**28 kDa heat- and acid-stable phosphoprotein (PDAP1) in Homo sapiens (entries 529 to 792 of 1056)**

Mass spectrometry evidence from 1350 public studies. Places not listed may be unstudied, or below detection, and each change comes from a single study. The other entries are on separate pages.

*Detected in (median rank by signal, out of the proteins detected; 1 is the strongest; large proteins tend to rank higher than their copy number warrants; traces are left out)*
* NLF cells  #1200 of 3600 (1 study)
* epithelial cells  #1000 of 2900 (1 study)
* blood platelets  #1000 of 2600 (4 studies, 380 to 2300)
* naive pluripotent stem cells  #1300 of 4300 (1 study)
* granulosa cells  #1200 of 4000 (4 studies, 790 to 2900)
* OE19 cells  #1100 of 3200 (1 study)
* TEX cells  #1600 of 6800 (1 study)
* cortical neurons  #920 of 2200 (1 study)
* brown adipocytes  #1100 of 3100 (1 study)
* MelJuSo cells  #1400 of 5000 (2 studies, 870 to 1900)
* Ewing sarcoma cells  #1700 of 7300 (1 study)
* endometrium  #1200 of 4000 (1 study)
* bladder cancer cell lines  #1400 of 4900 (1 study)
* Expi293F cells  #1200 of 3400 (1 study)
* induced regulatory T cells  #1200 of 3500 (1 study)
* Calu-3 cells  #1700 of 7400 (2 studies, 1200 to 2300)
* Hs 766T cells  #990 of 2400 (2 studies, 970 to 1000)
* SU-DIPGXIII cells  #1000 of 2600 (1 study)
* pheochromocytoma cells  #1200 of 3600 (1 study)
* HSB-2 cells  #1200 of 3300 (1 study)
* NCI-H1650 cells  #1200 of 3300 (1 study)
* P12-ICHIKAWA cells  #1200 of 3300 (1 study)
* HaCaT cells (Homo sapiens with Human alphaherpesvirus 1)  #1600 of 5800 (1 study)
* trigeminal ganglion  #980 of 2300 (1 study)
* duodenum  #750 of 1300 (2 studies, 670 to 830)
* heart  #1200 of 3500 (4 studies, 240 to 2000)
* brain  #1400 of 4900 (4 studies, 540 to 2300)
* QH cells  #1200 of 3500 (1 study)
* CCRF-CEM cells  #1200 of 3600 (1 study)
* pancreatic stellate cells  #1100 of 2600 (2 studies, 320 to 1800)
* NUGC-4 cells  #990 of 2300 (1 study)
* HFFF-TERT fibroblasts (Homo sapiens with Human betaherpesvirus 5)  #1700 of 7000 (2 studies, 1000 to 2400)
* anus  #1100 of 2600 (1 study)
* HPAC cells  #1000 of 2400 (3 studies, 960 to 1100)
* activated CD4+ T cells  #1200 of 3400 (1 study)
* mature monocyte-derived dendritic cells (Homo sapiens with human herpesvirus 2)  #1300 of 3800 (1 study)
* SK-HEP-1 cells  #1300 of 3600 (1 study)
* THP-1 macrophages (Homo sapiens with Vaccinia virus)  #1800 of 7200 (1 study)
* mature monocyte-derived dendritic cells  #1300 of 3800 (1 study)
* ACH-3P cells  #1100 of 2600 (1 study)
* iPSC-derived endothelial cells  #1700 of 6700 (1 study)
* stem cell-derived cardiomyocyte aggregates  #1300 of 4000 (1 study)
* left ventricle myocardium  #1100 of 2800 (1 study)
* synovial membrane  #1800 of 7000 (1 study)
* HPB-ALL cells  #1200 of 3200 (1 study)
* brainstem  #1300 of 4000 (1 study)
* primary hepatocytes  #1600 of 5400 (2 studies, 1500 to 1600)
* ALL-SIL cells  #1200 of 3300 (1 study)
* PeTa cells  #1300 of 3700 (1 study)
* lung tumor  #1500 of 4700 (5 studies, 980 to 3200)
* memory T cells  #1600 of 5500 (1 study)
* astrocytes (Homo sapiens with Human immunodeficiency virus 1 with Severe acute respiratory syndrome coronavirus 2)  #1600 of 5600 (1 study)
* EGI-1 cells  #1600 of 5800 (1 study)
* left ventricle  #1500 of 5000 (5 studies, 980 to 1900)
* mitral valve  #1200 of 3000 (1 study)
* monocyte-derived mature dendritic cells (Homo sapiens with Human alphaherpesvirus 2)  #1400 of 3900 (1 study)
* hippocampal graft (Homo sapiens with Mus musculus)  #1900 of 7600 (1 study)
* ML-2 cells  #1700 of 5800 (1 study)
* muscle-tendon tissue  #1200 of 3000 (1 study)
* RMG-1 cells  #1100 of 2500 (1 study)
* HEL cells  #1600 of 5500 (1 study)
* Ewing sarcoma xenograft tumors (Homo sapiens with Mus musculus)  #1600 of 5600 (1 study)
* platelets  #1300 of 3500 (5 studies, 500 to 1900)
* ReN-derived astrocytes  #1100 of 2300 (1 study)
* iPS cells  #1400 of 3800 (4 studies, 640 to 1900)
* subcutaneous adipose tissue  #1500 of 4800 (2 studies, 780 to 2300)
* WaGa cells (Homo sapiens with Merkel cell polyomavirus)  #1400 of 4200 (1 study)
* tear fluid  #1200 of 3000 (5 studies, 720 to 1300)
* circulating osteoprogenitor cells  #1200 of 2900 (1 study)
* cerebellar cortex  #750 of 1100 (2 studies, 520 to 980)
* podocytes  #1200 of 2700 (2 studies, 1000 to 1300)
* colorectal tumor  #1400 of 4000 (5 studies, 1200 to 1900)
* Tig120 fibroblasts  #1300 of 3500 (1 study)
* HFF-1 cells  #1500 of 4700 (4 studies, 720 to 1700)
* 2102Ep cells  #1300 of 3200 (1 study)
* ventricular zone  #1100 of 2600 (1 study)
* Caki-2 cells  #1300 of 3300 (1 study)
* KBM-7 cells  #2000 of 7500 (1 study)
* DKFZ-BT66 cells  #1700 of 5700 (1 study)
* SCC13 cells  #1500 of 4400 (1 study)
* monocyte-derived mature dendritic cells  #1400 of 3900 (1 study)
* H4 neuroglioma cells  #1300 of 3500 (1 study)
* prostate tumor xenograft  #880 of 1500 (1 study)
* nasal epithelium ALI culture  #1500 of 4300 (1 study)
* frontal cortex  #1400 of 3700 (5 studies, 940 to 2300)
* Capan-2 cells  #1100 of 2400 (3 studies, 940 to 1200)
* SUIT-2.028 cells  #950 of 1700 (1 study)
* KG-1a cells  #1800 of 6000 (1 study)
* lung microvascular endothelial cells  #1500 of 4600 (1 study)
* fibroblasts (Homo sapiens with Human betaherpesvirus 5)  #1900 of 6900 (1 study)
* THP-1 cells (Homo sapiens with Mycobacterium marinum)  #1300 of 3100 (1 study)
* HFF-1 cells (Homo sapiens with Human betaherpesvirus 5)  #1600 of 5100 (1 study)
* tear fluid and conjunctival cells  #760 of 1100 (1 study)
* kidney tubulointerstitium  #1900 of 6800 (1 study)
* CFPAC-1 cells  #1100 of 2200 (2 studies)
* left atrial appendage  #1100 of 2200 (1 study)
* pancreatic duct-like organoids  #1700 of 5200 (2 studies, 920 to 2400)
* A549-hACE2 cells (Homo sapiens with Severe acute respiratory syndrome coronavirus 2)  #1900 of 6700 (1 study)
* nasal epithelium ALI culture (Homo sapiens with Severe acute respiratory syndrome coronavirus 2)  #1500 of 4300 (1 study)
* left atrium  #1700 of 5300 (1 study)
* pancreatic islets  #1600 of 4700 (3 studies, 1300 to 2200)
* bone marrow stromal cells  #1200 of 2800 (2 studies, 420 to 2100)
* liver  #1600 of 4800 (16 studies, middle half 1400 to 2200)
* HBEC3-KT cells  #1600 of 4600 (1 study)
* kidney tubules  #1700 of 5000 (1 study)
* ECRF24 cells  #1400 of 3300 (1 study)
* BxPC-3 cells  #1400 of 3300 (3 studies, 810 to 1400)
* K029A cells  #1900 of 6600 (1 study)
* SW1710 cells  #1200 of 2500 (1 study)
* pancreas  #1400 of 3600 (6 studies, 420 to 2600)
* PEER cells  #1400 of 3400 (1 study)
* NCI-H660 cells  #2300 of 9500 (1 study)
* A673 cells  #1800 of 5900 (2 studies, 1700 to 2000)
* KCNR cells  #2200 of 8700 (1 study)
* A549-hACE2 cells  #2000 of 6700 (1 study)
* prostate  #1200 of 2500 (3 studies, 760 to 1300)
* OMM2.3 cells  #1400 of 3300 (1 study)
* pancreatic ductal adenocarcinoma cells  #920 of 1400 (1 study)
* ileum  #1400 of 3500 (1 study)
* glioblastoma stem cells  #1400 of 3400 (1 study)
* LOUCY cells  #1500 of 3600 (1 study)
* lung airway cells  #940 of 1500 (1 study)
* iris  #1300 of 2800 (1 study)
* cultured adipocytes  #1900 of 6000 (1 study)
* SU.86.86 cells  #2200 of 7900 (1 study)
* oral squamous cell carcinoma tissue  #1000 of 1700 (1 study)
* foreskin fibroblasts  #1400 of 3000 (3 studies, 1200 to 1400)
* cortical organoids  #1700 of 4800 (5 studies, 590 to 2000)
* lymphoblastoid cells  #1500 of 3600 (2 studies)
* menstrual blood-derived mesenchymal stem cells  #880 of 1300 (1 study)
* NCI-H292 cells  #1100 of 2000 (1 study)
* AGS cells  #1800 of 5300 (3 studies, 1100 to 2500)
* AsPC-1 cells  #1600 of 4000 (3 studies, 1500 to 1700)
* UMRC-2 cells  #1200 of 2400 (1 study)
* A549 cells (Homo sapiens with Human adenovirus C serotype 5)  #1900 of 5600 (1 study)
* Mast97 cells  #2400 of 8700 (1 study)
* MAST109 cells  #2400 of 8700 (1 study)
* small airway  #1300 of 2600 (1 study)
* N/TERT-1 keratinocytes  #2100 of 6900 (1 study)
* CD34+ bone marrow cells  #1600 of 4100 (1 study)
* HepaRG cells  #1200 of 2300 (2 studies)
* intestinal epithelial cell monolayers  #1900 of 5500 (1 study)
* RH36 cells  #1700 of 4300 (1 study)
* renal proximal tubular epithelial cells  #2200 of 7500 (1 study)
* fibroblasts (Homo sapiens with Murine respirovirus)  #2200 of 7300 (1 study)
* hepatocytes  #1600 of 4100 (7 studies, 1100 to 2300)
* iPSC-derived microglia  #2100 of 6500 (3 studies, 1900 to 3200)
* renal proximal tubular epithelial cells (Homo sapiens with BK polyomavirus)  #2200 of 7500 (1 study)
* peripheral blood leukocytes  #1600 of 4100 (1 study)
* ovary  #1600 of 3600 (2 studies, 1500 to 1600)
* gingival crevicular fluid (Homo sapiens with microbial community)  #1300 of 2500 (1 study)
* sonicate fluid  #1400 of 2700 (1 study)
* bone marrow leukemic blasts  #1200 of 2200 (1 study)
* hepatocyte spheroids  #1500 of 3200 (3 studies, 1300 to 1800)
* glomerulus  #1400 of 2900 (2 studies, 1300 to 1600)
* epithelium overlying fibroblastic foci  #1300 of 2500 (1 study)
* LS1034 cells  #2300 of 7900 (1 study)
* pelvis bone marrow  #1900 of 5500 (1 study)
* monocyte-derived mature dendritic cells (Homo sapiens with Human alphaherpesvirus 1)  #1600 of 3900 (1 study)
* cortical plate  #1300 of 2600 (1 study)
* jejunal mucosa  #2100 of 6400 (1 study)
* cardiac organoids  #1900 of 5200 (2 studies, 1800 to 2100)
* outer annulus fibrosus  #1000 of 1500 (1 study)
* alveolar type 2 epithelial cells  #1400 of 2600 (1 study)
* stratum corneum  #1600 of 3500 (1 study)
* breast  #2200 of 6600 (2 studies, 870 to 3500)
* KYSE-270 cells  #2500 of 8300 (1 study)
* peripheral blood leukemia cells  #2000 of 5600 (3 studies, 2000 to 2200)
* metastatic tumor  #1200 of 2100 (1 study)
* carotid atherosclerotic plaque  #1800 of 4400 (1 study)
* blood neutrophils  #1800 of 4200 (4 studies, 1400 to 2400)
* urothelial cells  #2400 of 7500 (1 study)
* CuFi-5 cells  #1600 of 3700 (1 study)
* amniotic fluid cells  #1400 of 2700 (1 study)
* infrarenal aorta  #1300 of 2300 (1 study)
* thyroid gland  #1800 of 4100 (2 studies, 1200 to 2400)
* urothelial tumoroids  #1700 of 3800 (1 study)
* HSMM-C3 cells  #1800 of 4100 (1 study)
* cancer-associated fibroblasts  #2300 of 6700 (2 studies, 2000 to 2600)
* HFF-1 cells (Homo sapiens with Monkeypox virus)  #1500 of 3000 (1 study)
* air-liquid interface bronchial epithelial cultures (Homo sapiens with Rhinovirus C)  #1200 of 1900 (1 study)
* femoral artery  #1700 of 3600 (1 study)
* ascending colon  #1300 of 2300 (1 study)
* OV231 cells  #2400 of 7200 (1 study)
* thoracic aorta  #2300 of 6800 (1 study)
* MO3.13 cells  #1300 of 2000 (1 study)
* iPSC-derived macrophages  #1900 of 4500 (4 studies, 1300 to 3600)
* VL-17A cells  #2200 of 6100 (1 study)
* occipital cortex  #1800 of 3800 (1 study)
* NBL-S cells  #1800 of 3900 (1 study)
* paraganglioma  #1700 of 3500 (1 study)
* diffuse intrinsic pontine glioma cells  #1500 of 2600 (1 study)
* urothelial tumor cells  #1800 of 3700 (1 study)
* urothelial cells (Homo sapiens with BK polyomavirus)  #2500 of 7500 (1 study)
* H4 cells  #2100 of 5100 (1 study)
* skin tumor  #2400 of 6500 (1 study)
* AML blasts  #2100 of 5000 (1 study)
* olfactory bulb  #1700 of 3300 (1 study)
* IMR-90 cells  #2600 of 7500 (1 study)
* peripheral blood AML blasts  #2200 of 5500 (1 study)
* C3A cells  #1800 of 3400 (1 study)
* 92-1 cells  #1600 of 2900 (1 study)
* neutrophils  #1700 of 3200 (3 studies, 380 to 2600)
* craniopharyngioma  #2200 of 5300 (1 study)
* kidney cortex  #1700 of 3100 (3 studies, 340 to 2000)
* amnion  #1400 of 2100 (1 study)
* premotor cortex  #1900 of 3700 (1 study)
* heart left ventricle  #2300 of 5500 (3 studies, 1500 to 3200)
* placenta  #1600 of 2500 (1 study)
* cerebellum  #1900 of 3700 (4 studies, 1600 to 2200)
* vertebra  #2400 of 5700 (1 study)
* kidney  #2100 of 4200 (4 studies, 1100 to 2700)
* endothelial cells  #2100 of 4300 (1 study)
* dentate gyrus  #2200 of 4900 (1 study)
* HFFF-TERT fibroblasts (Homo sapiens with human cytomegalovirus)  #2500 of 5800 (1 study)
* VM-Cub-1 cells  #1600 of 2400 (1 study)
* white matter  #2400 of 5200 (2 studies, 1900 to 2800)
* colon mucosa  #2000 of 3700 (4 studies, 1800 to 3200)
* HCCLM3 cells  #2500 of 5800 (1 study)
* exocrine pancreas parenchyma  #1600 of 2500 (1 study)
* myocardium  #1700 of 2800 (1 study)
* substantia nigra  #2300 of 5000 (2 studies, 2300 to 2400)
* jejunal enterocytes  #2600 of 6200 (1 study)
* H1944 cells  #1700 of 2700 (1 study)
* occipital artery  #2200 of 4200 (1 study)
* THP-1 cells (Homo sapiens with Semliki Forest virus)  #2300 of 4900 (1 study)
* LM2 cells  #2900 of 7400 (1 study)
* cardiac microtissue  #2000 of 3300 (1 study)
* skin-derived mast cells  #2200 of 4100 (1 study)
* LN-229 cells  #1900 of 2900 (1 study)
* CD4+ CAR-T cells  #2500 of 5100 (1 study)
* iPSC-derived cardiac cells  #2900 of 6800 (1 study)
* proximal tubular epithelial cells  #2800 of 6400 (1 study)
* PEO1 cells  #2800 of 6300 (1 study)
* patient-derived tumoroids  #2900 of 6600 (1 study)
* induced hepatocytes  #2700 of 5900 (1 study)
* Patu-T cells  #1900 of 2800 (1 study)
* hepatocyte-like cells  #2100 of 3300 (1 study)
* pancreatic tumor epithelium  #2100 of 3200 (1 study)
* low-density neutrophils  #2100 of 3100 (1 study)
* hepatic progenitor cells  #2200 of 3400 (1 study)
* MUTZ-3 cells  #2400 of 4200 (1 study)
* aortic valve  #2300 of 3800 (1 study)
* UPMM3 cells  #2100 of 3200 (1 study)
* organotypic epidermis  #3100 of 6700 (1 study)
* internal thoracic artery endothelial cells  #2100 of 3000 (1 study)
* interventricular septum  #2800 of 5400 (1 study)
* skull  #2800 of 5100 (1 study)
* placenta barrier model  #3400 of 7000 (1 study)
* acute myeloid leukemia cells  #2700 of 4300 (1 study)
* temporal cortex  #2900 of 4800 (2 studies, 2900 to 3000)
* MDA-MB-415 cells  #2700 of 4000 (1 study)
* iPSC-derived cardioids  #2900 of 4600 (1 study)
* OECM-1 cells  #3600 of 6700 (1 study)
* skull bone marrow  #3000 of 4300 (1 study)
* cervical squamous cell carcinoma cells  #3700 of 6300 (1 study)
* pelvis  #3600 of 5400 (1 study)

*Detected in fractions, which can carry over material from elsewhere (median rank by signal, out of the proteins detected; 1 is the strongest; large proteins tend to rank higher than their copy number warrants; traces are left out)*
* MDA-MB-231 cells, perchloric acid-soluble fraction  #17 of 540 (1 study)
* OE21 cells, culture medium  #58 of 1200 (1 study)
* UL3 cells, acid-soluble proteins  #37 of 340 (1 study)
* stomach, ultrafiltrate below 10 kDa  #160 of 1700 (1 study)
* pancreatic cancer cell lines, culture medium  #270 of 4100 (1 study)
* colorectal cancer cell lines, culture medium  #270 of 4100 (1 study)
* HEK293F cells, cytoplasm  #340 of 5700 (1 study)